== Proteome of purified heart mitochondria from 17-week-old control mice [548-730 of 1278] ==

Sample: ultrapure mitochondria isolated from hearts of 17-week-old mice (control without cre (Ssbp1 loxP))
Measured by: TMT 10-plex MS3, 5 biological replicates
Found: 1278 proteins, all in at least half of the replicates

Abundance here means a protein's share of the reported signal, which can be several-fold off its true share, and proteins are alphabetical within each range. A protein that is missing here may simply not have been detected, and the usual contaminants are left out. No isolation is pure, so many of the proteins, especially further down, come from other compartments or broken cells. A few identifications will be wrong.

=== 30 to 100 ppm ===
Gene,Protein name,Annotated in
Aars2,"Alanine--tRNA ligase, mitochondrial",mitochondrion
Abcb7,"Iron-sulfur clusters transporter ABCB7, mitochondrial",mitochondrion
Abcb8,Mitochondrial potassium channel ATP-binding subunit,mitochondrion
Abhd10,"Palmitoyl-protein thioesterase ABHD10, mitochondrial",mitochondrion
Acad10,Acyl-CoA dehydrogenase family member 10,
Acp6,Lysophosphatidic acid phosphatase type 6,mitochondrion
Actn2,Alpha-actinin-2,cytoplasm and myofibril
Afg3l1,Mitochondrial inner membrane m-AAA protease component AFG3L1,mitochondrion
Agk,"Acylglycerol kinase, mitochondrial",mitochondrion
Aimp1,Aminoacyl tRNA synthase complex-interacting multifunctional protein 1,nucleus and cytoplasm
Ak1,Adenylate kinase isoenzyme 1,cytoplasm
Akap7,A-kinase anchor protein 7 isoform gamma,nucleus and cytoplasm
Akr1b10,aldose reductase,
Aldh18a1,Delta-1-pyrroline-5-carboxylate synthase,mitochondrion
Alkbh7,"Alpha-ketoglutarate-dependent dioxygenase alkB homolog 7, mitochondrial",mitochondrion
Apoa2,Apolipoprotein A-II,secreted
Armc1,Armadillo repeat-containing protein 1,cytoplasm and mitochondrion
Atp1a1,Sodium/potassium-transporting ATPase subunit alpha-1,cell membrane and basolateral cell membrane
Atpaf1,ATP synthase mitochondrial F1 complex assembly factor 1,mitochondrion
Bcl2l13,Bcl-2-like protein 13,mitochondrion
Bnip3,BCL2/adenovirus E1B 19 kDa protein-interacting protein 3,mitochondrion
Bsg,Basigin,cell membrane and photoreceptor inner segment
Cav1,Caveolin-1,Golgi and cell membrane
Cavin2,Caveolae-associated protein 2,cytoplasm and cytosol
Cavin4,Caveolae-associated protein 4,cytoplasm and myofibril
Ccdc127,Coiled-coil domain-containing protein 127,
Cebpzos,Protein CEBPZOS,mitochondrion
Cfap43,Cilia- and flagella-associated protein 43,cell projection and cilium
Chchd7,Coiled-coil-helix-coiled-coil-helix domain-containing protein 7,mitochondrion
Cox16,"Cytochrome c oxidase assembly protein COX16 homolog, mitochondrial",mitochondrion
Cox6a1,"Cytochrome c oxidase subunit 6A1, mitochondrial",mitochondrion
Cpox,"Oxygen-dependent coproporphyrinogen-III oxidase, mitochondrial",mitochondrion
Ctsd,Cathepsin D,lysosome and melanosome
Cuta,Protein CutA,
Cyb5r1,NADH-cytochrome b5 reductase 1,membrane
Cyb5r3,NADH-cytochrome b5 reductase 3,endoplasmic reticulum and mitochondrion
Dhrs7b,Dehydrogenase/reductase SDR family member 7B,endoplasmic reticulum
Dnajc4,DnaJ homolog subfamily C member 4,membrane
Dnlz,DNL-type zinc finger protein,mitochondrion
Dsp,Desmoplakin,cell junction and desmosome
Dtymk,Thymidylate kinase,
Eef1b,Elongation factor 1-beta,
Eef1d,Elongation factor 1-delta,nucleus
Ehd1,EH domain-containing protein 1,recycling endosome membrane and early endosome membrane
Ehd4,EH domain-containing protein 4,early endosome membrane and recycling endosome membrane
Eno1,Alpha-enolase,cytoplasm and cell membrane
Ephx2,Bifunctional epoxide hydrolase 2,cytoplasm and peroxisome
Exog,"Nuclease EXOG, mitochondrial",mitochondrion
Fam162a,Protein FAM162A,mitochondrion
Fam185a,Protein FAM185A,
Fau,Ubiquitin-like FUBI-ribosomal protein eS30 fusion protein,nucleus and cytoplasm
Fdx1,"Adrenodoxin, mitochondrial",mitochondrion
Fgf1,Fibroblast growth factor 1,secreted and cytoplasm
Flnc,Filamin-C,cytoplasm and membrane
Foxred1,FAD-dependent oxidoreductase domain-containing protein 1,mitochondrion
Gars1,Glycine--tRNA ligase,cytoplasm and mitochondrion
Gatb,"Glutamyl-tRNA(Gln) amidotransferase subunit B, mitochondrial",mitochondrion
Gls,"Glutaminase kidney isoform, mitochondrial",mitochondrion and cytoplasm
Gpd1l,Glycerol-3-phosphate dehydrogenase 1-like protein,cytoplasm
Gpx1,Glutathione peroxidase 1,cytoplasm and mitochondrion
Gsr,"Glutathione reductase, mitochondrial",mitochondrion and cytoplasm
Gstm1,Glutathione S-transferase Mu 1,cytoplasm
H3-3a/H3c2/H3c1/…,Histone H3.3,nucleus and chromosome
Hagh,"Hydroxyacylglutathione hydrolase, mitochondrial",mitochondrion and cytoplasm
Hars2,"Histidine--tRNA ligase, mitochondrial",mitochondrion
Hax1,HCLS1-associated protein X-1,mitochondrion and endoplasmic reticulum
Hebp1,Heme-binding protein 1,cytoplasm
Hsd17b4,Peroxisomal multifunctional enzyme type 2,peroxisome
Hsp90ab1,Heat shock protein HSP 90-beta,cytoplasm and melanosome
Hsp90b1,Endoplasmin,endoplasmic reticulum and sarcoplasmic reticulum lumen
Htra2,"Serine protease HTRA2, mitochondrial",mitochondrion
Iba57,"Iron-sulfur cluster assembly factor IBA57, mitochondrial",mitochondrion
Ktn1,Kinectin,endoplasmic reticulum
Lamc1,Laminin subunit gamma-1,secreted and extracellular space
Lyrm2,LYR motif-containing protein 2,mitochondrion
Lyrm7,Complex III assembly factor LYRM7,mitochondrion
Mcat,"Malonyl-CoA-acyl carrier protein transacylase, mitochondrial",mitochondrion
Mcpt4,Mast cell protease 4,
Mdh1,"Malate dehydrogenase, cytoplasmic",cytoplasm and cytosol
Metap1d,"Methionine aminopeptidase 1D, mitochondrial",mitochondrion
Mocs1,Molybdenum cofactor biosynthesis protein 1,
Mrm1,"rRNA methyltransferase 1, mitochondrial",mitochondrion
Mrm2,"rRNA methyltransferase 2, mitochondrial",mitochondrion
Mrpl18,Large ribosomal subunit protein uL18m,mitochondrion
Mrpl19,Large ribosomal subunit protein bL19m,mitochondrion
Mrpl21,Large ribosomal subunit protein bL21m,mitochondrion
Mrpl22,Large ribosomal subunit protein uL22m,mitochondrion
Mrpl34,Large ribosomal subunit protein bL34m,mitochondrion
Mrpl38,Large ribosomal subunit protein mL38,mitochondrion
Mrpl52,Large ribosomal subunit protein mL52,mitochondrion
Mrps10,Small ribosomal subunit protein uS10m,mitochondrion
Mrps16,Small ribosomal subunit protein bS16m,mitochondrion
Mrps18a,Large ribosomal subunit protein mL66,mitochondrion
Mrps2,Small ribosomal subunit protein uS2m,mitochondrion
Mrps21,Small ribosomal subunit protein bS21m,mitochondrion
Mrps33,Small ribosomal subunit protein mS33,mitochondrion
Mthfd1l,"Monofunctional C1-tetrahydrofolate synthase, mitochondrial",mitochondrion
Mthfd2,"Bifunctional methylenetetrahydrofolate dehydrogenase/cyclohydrolase, mitochondrial",mitochondrion
Mtpap,"Poly(A) RNA polymerase, mitochondrial",cytoplasm and mitochondrion
Mtrf1l,"Peptide chain release factor 1-like, mitochondrial",mitochondrion
Mtrfr,Mitochondrial translation release factor in rescue,mitochondrion
Myl4,Myosin light chain 4,
Myl6,Myosin light polypeptide 6,
Myoz2,Myozenin-2,cytoplasm and myofibril
Nadk2,"NAD kinase 2, mitochondrial",mitochondrion
Naxe,NAD(P)H-hydrate epimerase,mitochondrion and secreted
Ndufa3,NADH dehydrogenase [ubiquinone] 1 alpha subcomplex subunit 3,mitochondrion
Ndufaf1,"Complex I intermediate-associated protein 30, mitochondrial",mitochondrion
Ndufaf7,"Protein arginine methyltransferase NDUFAF7, mitochondrial",mitochondrion
Nfu1,"NFU1 iron-sulfur cluster scaffold homolog, mitochondrial",mitochondrion and cytoplasm
Ngrn,Neugrin,nucleus and secreted
Nlrx1,NLR family member X1,mitochondrion
Nqo1,NAD(P)H dehydrogenase [quinone] 1,cytoplasm and cytosol
Nudt8,Mitochondrial coenzyme A diphosphatase NUDT8,mitochondrion
Oxnad1,Oxidoreductase NAD-binding domain-containing protein 1,
Oxsm,"3-oxoacyl-[acyl-carrier-protein] synthase, mitochondrial",mitochondrion
P4hb,Protein disulfide-isomerase,endoplasmic reticulum and melanosome
Pabpc4,Polyadenylate-binding protein,
Pcbp1,Poly(rC)-binding protein 1,nucleus and cytoplasm
Pdlim5,PDZ and LIM domain protein 5,postsynaptic density and presynapse
Pfn1,Profilin-1,cytoplasm and cytoskeleton
Pgam2,Phosphoglycerate mutase 2,
Pgk1,Phosphoglycerate kinase 1,cytoplasm and cytosol
Phpt1,14 kDa phosphohistidine phosphatase,cytoplasm
Pisd,"Phosphatidylserine decarboxylase proenzyme, mitochondrial",mitochondrion and cytoplasm
Plin5,Perilipin-5,lipid droplet and cytoplasm
Pnkd,Paroxysmal nonkinesiogenic dyskinesia,
Poldip2,Polymerase delta-interacting protein 2,mitochondrion and nucleus
Ppib,Peptidyl-prolyl cis-trans isomerase B,endoplasmic reticulum and melanosome
Pptc7,Protein phosphatase PTC7 homolog,mitochondrion
Prdx2,Peroxiredoxin-2,cytoplasm
Ptcd1,"Pentatricopeptide repeat-containing protein 1, mitochondrial",mitochondrion
Q8VE95,UPF0598 protein C8orf82 homolog,
Q9CRC3,UPF0235 protein C15orf40 homolog,
Qrsl1,"Glutamyl-tRNA(Gln) amidotransferase subunit A, mitochondrial",mitochondrion
Rab11a/Rab11b,Ras-related protein Rab-11A,cell membrane and endosome membrane
Rab14,Ras-related protein Rab-14,recycling endosome and early endosome membrane
Rab1b,Ras-related protein Rab-1B,cytoplasm and membrane
Rab21,Ras-related protein Rab-21,endoplasmic reticulum and Golgi
Rab2a/Rab2b,Ras-related protein Rab-2A,endoplasmic reticulum and melanosome
Rhot2,Mitochondrial Rho GTPase 2,mitochondrion
Rpl10,Large ribosomal subunit protein uL16,cytoplasm
Rpl10a,Large ribosomal subunit protein uL1,cytoplasm
Rpl13,Large ribosomal subunit protein eL13,cytoplasm
Rpl17,Large ribosomal subunit protein uL22,cytoplasm
Rpl19,Large ribosomal subunit protein eL19,cytoplasm
Rpl22,Large ribosomal subunit protein eL22,cytoplasm
Rpl23,Large ribosomal subunit protein uL14,cytoplasm
Rpl27,Large ribosomal subunit protein eL27,cytoplasm and cytosol
Rpl38,Large ribosomal subunit protein eL38,cytoplasm
Rpl4,Large ribosomal subunit protein uL4,cytoplasm
Rpl8,Large ribosomal subunit protein uL2,cytoplasm
Rps3a,Small ribosomal subunit protein eS1,cytoplasm and nucleus
Rps4x,Small ribosomal subunit protein eS4,cytoplasm and nucleus
Sccpdh,Saccharopine dehydrogenase-like oxidoreductase,
Sco2,"Protein SCO2 homolog, mitochondrial",mitochondrion
Sdhaf1,"Succinate dehydrogenase assembly factor 1, mitochondrial",mitochondrion
Sdhaf2,"Succinate dehydrogenase assembly factor 2, mitochondrial",mitochondrion
Sdhaf3,"Succinate dehydrogenase assembly factor 3, mitochondrial",mitochondrion
Sdhc,"Succinate dehydrogenase cytochrome b560 subunit, mitochondrial",mitochondrion
Serhl,Serine hydrolase-like protein,cytoplasm and perinuclear region
Sirt3,NAD-dependent protein deacetylase sirtuin-3,mitochondrion and cytoplasm
Sptan1,"Spectrin alpha chain, non-erythrocytic 1",cytoplasm and cytoskeleton
Sptbn1,"Spectrin beta chain, non-erythrocytic 1",cytoplasm and cytoskeleton
Stip1,Stress-induced-phosphoprotein 1,cytoplasm and nucleus
Suox,"Sulfite oxidase, mitochondrial",mitochondrion
Tagln,Transgelin,cytoplasm
Tango2,Transport and Golgi organization 2 homolog,cytoplasm and mitochondrion
Tha1,L-threonine aldolase,
Them4,Acyl-coenzyme A thioesterase THEM4,cell membrane and cell projection
Timm29,Mitochondrial import inner membrane translocase subunit Tim29,mitochondrion
Timm8b,Mitochondrial import inner membrane translocase subunit Tim8 B,mitochondrion
Timmdc1,"Complex I assembly factor TIMMDC1, mitochondrial",mitochondrion
Tmem143,Transmembrane protein 143,membrane
Tmem160,Transmembrane protein 160,mitochondrion
Tmod1,Tropomodulin-1,cytoplasm and cytoskeleton
Tomm40,Mitochondrial import receptor subunit TOM40 homolog,mitochondrion
Tpm3,"Tropomyosin 3, gamma",
Txn,Thioredoxin,nucleus and cytoplasm
Txn2,"Thioredoxin, mitochondrial",mitochondrion
Uba52/Rps27a/Ubb/…,Ubiquitin-ribosomal protein eL40 fusion protein,cytoplasm and nucleus
Uqcc4,Ubiquinol-cytochrome c reductase complex assembly factor 4,mitochondrion
Vars2,"Valine--tRNA ligase, mitochondrial",mitochondrion